Title: Myl6b (Myosin light chain 6B) in Mus musculus

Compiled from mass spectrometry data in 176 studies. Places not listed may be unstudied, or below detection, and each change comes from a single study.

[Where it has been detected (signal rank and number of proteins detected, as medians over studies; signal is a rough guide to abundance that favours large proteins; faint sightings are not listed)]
  muscle-tendon junction	no. 27 of 3400 (1 study)
  flexor digitorum brevis muscle	no. 29 of 1700 (1 study)
  pancreatic cancer cells	no. 71 of 7100 (1 study)
  glomerulus	no. 120 of 7400 (2 studies, 89 to 160)
  soleus muscle	no. 110 of 2700 (9 studies, middle half 45 to 200)
  skeletal muscle fibers	no. 100 of 1500 (3 studies, 47 to 140)
  diaphragm	no. 260 of 6100 (1 study)
  kidney glomerulus	no. 320 of 8800 (1 study)
  C2C12 myotubes	no. 220 of 3700 (4 studies, 70 to 2200)
  back skin	no. 260 of 3600 (1 study)
  forepaw	no. 460 of 3500 (1 study)
  hematopoietic progenitor cells	no. 640 of 6600 (1 study)
  bone marrow	no. 720 of 5800 (2 studies, 120 to 1300)
  tendon	no. 540 of 3000 (2 studies, 80 to 1000)
  T cells	no. 870 of 7400 (1 study)
  cardiomyocytes	no. 800 of 5500 (3 studies, 210 to 3500)
  skeletal muscle	no. 680 of 3600 (13 studies, middle half 420 to 850)
  spermatocytes	no. 1000 of 7000 (1 study)
  tail tendon	no. 580 of 2300 (1 study)
  Th2 cells	no. 1100 of 7100 (1 study)
  visceral adipose tissue	no. 1100 of 6300 (2 studies, 1100 to 1200)
  subcutaneous adipose tissue	no. 1100 of 6200 (2 studies, 980 to 1300)
  muscle stem cells	no. 1100 of 5900 (2 studies, 170 to 2100)
  ileum	no. 530 of 1100 (1 study)
  primary myoblasts	no. 1100 of 5000 (2 studies, 970 to 1300)
  aorta	no. 1100 of 4200 (2 studies, 220 to 1900)
  skin	no. 1200 of 5100 (2 studies, 190 to 2200)
  ileum (Mus musculus with Schistosoma mansoni)	no. 540 of 1100 (1 study)
  gastrocnemius muscle	no. 990 of 3100 (6 studies, 590 to 1700)
  quadriceps muscle	no. 1100 of 4000 (3 studies, 760 to 2600)
  kidney tubules	no. 1400 of 6100 (2 studies, 800 to 2000)
  muscle	no. 1200 of 3500 (2 studies, 730 to 1700)
  tibialis anterior muscle	no. 1100 of 2000 (3 studies, 540 to 1100)
  colon (Mus musculus with Citrobacter rodentium)	no. 1700 of 4700 (1 study)
  spermatogonia	no. 2100 of 7300 (1 study)
  round spermatids	no. 2100 of 7000 (1 study)
  brown adipose tissue	no. 1900 of 5300 (7 studies, 370 to 3100)
  thymus	no. 2400 of 8000 (1 study)
  thalamus	no. 2600 of 8800 (1 study)
  pelvis	no. 2400 of 6100 (1 study)
  reticulocytes	no. 1400 of 2000 (1 study)
  hippocampus	no. 2600 of 6300 (10 studies, middle half 1400 to 3700)
  blood plasma	no. 1600 of 2400 (1 study)
  frontal cortex	no. 2400 of 5400 (2 studies, 450 to 4300)
  epididymal white adipose tissue	no. 2300 of 4800 (1 study)
  rectus femoris muscle	no. 1700 of 2700 (1 study)
  cortical neurons	no. 2600 of 5800 (6 studies, 1200 to 2900)
  cerebral cortex	no. 2800 of 6900 (6 studies, 1200 to 3400)
  forearm bone	no. 2700 of 6400 (1 study)
  cortical GFP-negative cells	no. 2200 of 3900 (2 studies, 1700 to 2600)
  leukemia stem cells	no. 2700 of 6100 (2 studies, 83 to 5300)
  testis	no. 2900 of 6600 (6 studies, 1500 to 3200)
  heart	no. 2500 of 4700 (6 studies, 1400 to 4100)
  striatum	no. 3100 of 7200 (4 studies, 830 to 4000)
  ventral tegmental area	no. 2200 of 3200 (1 study)
  prefrontal cortex	no. 3100 of 6300 (2 studies)
  brain	no. 3300 of 6700 (19 studies, middle half 2600 to 3700)
  embryonic fibroblasts	no. 3200 of 6200 (4 studies, 100 to 6000)
  cortical neurons (Mus musculus with West Nile virus)	no. 2800 of 4800 (1 study)
  nucleus accumbens	no. 3000 of 5400 (1 study)
  hippocampal neurons	no. 3500 of 7300 (2 studies, 3300 to 3800)
  jejunum	no. 3100 of 5400 (3 studies, 15 to 5500)
  cortical astrocytes	no. 3400 of 6500 (1 study)
  femur	no. 3300 of 6200 (1 study)
  hypothalamus	no. 3600 of 6700 (4 studies, 2200 to 4000)
  glomeruli	no. 4800 of 9700 (1 study)
  spinal cord stem cell cultures	no. 4300 of 7700 (1 study)
  podocytes	no. 4200 of 7400 (1 study)
  subcutaneous white adipose tissue	no. 3900 of 6100 (1 study)
  hepatoma cells	no. 4600 of 8600 (1 study)
  embryo head	no. 4300 of 7400 (1 study)
  NSC-34 cells	no. 4000 of 6300 (1 study)
  cerebellum	no. 4200 of 6600 (3 studies, 2800 to 4400)
  lung fibroblasts	no. 4900 of 7100 (1 study)
  B16-F10 cells	no. 5000 of 7400 (1 study)
  MIN6 cells	no. 5700 of 8300 (1 study)

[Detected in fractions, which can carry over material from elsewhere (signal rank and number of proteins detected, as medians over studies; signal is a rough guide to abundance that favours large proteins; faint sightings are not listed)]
  tail tendon, soluble fraction	no. 96 of 2600 (1 study)
  skeletal muscle, insoluble fraction	no. 200 of 1800 (1 study)
  cerebral cortex, cytosol	no. 760 of 8200 (1 study)
  C2C12 myotubes, culture medium	no. 350 of 1200 (1 study)
  hippocampus, synaptosomes	no. 910 of 6600 (2 studies, 580 to 1200)
  hippocampus, cytosol	no. 1100 of 7800 (1 study)
  cerebral cortex, synaptosomes	no. 1200 of 8100 (1 study)
  kidney, nuclear extract	no. 1800 of 7200 (1 study)

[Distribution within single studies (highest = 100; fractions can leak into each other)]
  muscle-tendon junction 100, skeletal muscle 97, tendon 23
  brain 100, kidney 71, liver 40
  skeletal muscle 100, kidney 38, brain 29, heart 24, down to gonadal adipose tissue 13
  paw skin 100, sciatic nerve 14, dorsal spinal cord 10, dorsal root ganglion 4
  tectum 100, striatum 78, septum 62, frontal cortex 60, down to olfactory bulb 35

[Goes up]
  splenic CD23+ B cells from mice, purified and stimulated in vitro | TLR9 ligand added vs none, in wild-type B cells stimulated with anti-IgM and anti-CD40 | 2.1x (n=4)
  splenic CD23+ B cells from mice, purified and stimulated in vitro | TLR9 ligand added vs none, in Rock1 knockout B cells stimulated with anti-IgM and anti-CD40 | 1.9x (n=4)
  C2C12 mouse myotubes | sorafenib vs DMSO | 2.6x (n=3)
  gastrocnemius muscle of young mice | voluntary wheel running vs sedentary, male mice at ZT4 | 2.7x (n=3)
  gastrocnemius muscle of adult male mice | COX10 knockout vs wild type | 7.9x (n=3)
  heart tissue of mice | heterozygous Chchd10 mutant knock-in vs wild type | 2.9x (n=4)
  hearts of mice | AAV wild-type Rbm20 vs PBS, in wild-type mice | 2.4x (n=4)
  hearts of mice | Rbm20-R636Q homozygous (DCM) vs wild type, both given PBS | 1.9x (n=4)
  hearts of adult C57BL/6J mice | Alpk3 W1538X mutant (control AAV9) vs wild type | 2x (n=5)
  left ventricle of old female C57BL/6JArc mice | polypharmacy vs control, old females | 2.1x (n=5)
  left ventricle of old male C57BL/6JArc mice | polypharmacy vs control, old males | 2.7x (n=7)
  quiescent primary lung fibroblasts from mice, grown to confluence in culture | 450 mOsm/l medium vs 350 mOsm/l control, both at 37 °C | 1.3x (n=2)
  cultured primary mouse mast cells | IL-4 vs untreated | 2.7x (n=4)
  cultured primary mouse mast cells | IgE and IL-4 vs untreated | 2.5x (n=4)
  cultured primary mouse mast cells | IL-4 and IL-33 vs untreated | 2.5x (n=4)
  cultured primary mouse mast cells | IgE, IL-4 and IL-33 vs untreated | 2x (n=4)
  allograft tumors of mouse melanoma cells grown in C57BL/6 mice | Ndufs4 knockout vs non-targeting control | 1.6x (n=4)
  primary myoblasts isolated from mouse gastrocnemius muscle and expanded in culture | ERK inhibitor (24 h) vs DMSO | 7.6x (n=3)
  quadriceps muscle of young mice | voluntary wheel running vs sedentary, female mice at ZT16 | 3.1x (n=3)
  laser-microdissected type I fibers of soleus and tibialis anterior muscle from mice | homozygous R349P desmin knock-in vs wild type, type I fibers | 4.2x (n=3)
  laser-microdissected type IIa fibers of soleus and tibialis anterior muscle from mice | homozygous R349P desmin knock-in vs wild type, type IIa fibers | 5.1x (n=3)
  soleus muscle of adult male C57BL/6J mice | hypergravity (3 g) vs normal gravity (1 g) | 1.9x (n=5)
  subcutaneous white adipose tissue of male C57BL/6J mice | cold (5 °C) vs thermoneutral (30 °C), 3 weeks | 2.1x (n=5)

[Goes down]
  secreted proteins in concentrated culture supernatant of mouse 9091 pancreatic cancer cells | trametinib plus nintedanib (3 days) vs untreated | 1.9x (n=3)
  splenic follicular B cells from mice, sorted and activated in culture with anti-IgM and IL-4 for 24 h | Myc knockout vs control | 2.4x (n=3)
  primary B cells from mouse lymph nodes | activated vs naive | quantified only in Naive (n=3)
  CD19+ B cells sorted from lymph nodes of adult C57BL/6 mice | LPS and IL-4 (24 h) vs naive | 2.6x (n=3)
  cytoplasmic fraction of bone marrow cells from INR leukemic mice co-cultured with bone marrow endothelial cells | Compound 27 Elovl1 inhibitor (5 days) vs vehicle | 1.6x (n=3)
  membrane fraction of bone marrow cells from INR leukemic mice co-cultured with bone marrow endothelial cells | Compound 27 Elovl1 inhibitor (7 days) vs vehicle | 1.9x (n=3)
  brain of C57BL/6J mice | 4 weeks vs 1 week of age | 1.5x (n=9)
  C2C12 mouse myotubes | T-cadherin siRNA vs control siRNA | 1.8x (n=4)
  muscle stem cells from geriatric mice, cultured for 72 h vs muscle stem cells from young mice, cultured for 72 h | geriatric vs young, both with control GFP adenovirus | 3.7x (n=3)
  mouse CCE embryonic stem cells | catalytic-mutant LSD1 (A540E/K662A) rescue vs Lsd1 knockout | 1.4x (n=4)
  mouse MBEC4 brain microvascular endothelial cells | low arginine vs normal arginine medium, both with GCN2iB | 1.6x (n=3)
  sorted male germ cells from mouse testis | early diplotene vs late pachytene spermatocytes | 1.5x (n=3)

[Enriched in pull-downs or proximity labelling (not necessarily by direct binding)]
  TurboGFP-Trap pull-downs from mouse IBA brown pre-adipocyte cells with doxycycline-inducible tGFP constructs | TRIB3-tGFP pull-down vs tGFP alone | 4.1x (n=3)
  anti-FLAG pull-downs from testis nuclear extracts of adult mice | Flag-EZH2 pull-down vs untagged control | quantified only in EZH2-Flag (n=2)

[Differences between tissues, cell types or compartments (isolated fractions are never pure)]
  Mus musculus | kidney vs brain | 1.4x lower (n=2)
  Mus musculus nuclear extract | kidney vs liver, ZT4 | 13x higher (n=3)
  Mus musculus nuclear extract | kidney vs liver, ZT7 | 15x higher (n=3)
  Mus musculus | liver vs brain | 2.6x lower (n=2)
  myosin-heavy-chain-immunolabeled, laser-microdissected skeletal muscle fibers from soleus and tibialis anterior of wild-type mice | type IIa vs type I fibers | 2x lower (n=13)
  myosin-heavy-chain-immunolabeled, laser-microdissected skeletal muscle fibers from soleus and tibialis anterior of wild-type mice | type IIb vs type I fibers | 70x lower (n=15)
  myosin-heavy-chain-immunolabeled, laser-microdissected skeletal muscle fibers from soleus and tibialis anterior of wild-type mice | type IIx vs type I fibers | 120x lower (n=13)
  single skeletal muscle fibres from mice | fast-twitch vs slow-twitch fibres, wild type | 7.1x lower (n=4)
  Mus musculus | epithelial cell-enriched fraction vs whole jejunum tissue | 3.1x lower (n=9)
  soleus muscle of mice, dissected into parts | tendon vs central muscle | 4.4x lower (n=4)
  soleus muscle of mice, dissected into parts | tendon vs muscle-tendon junction | 4.5x lower (n=4)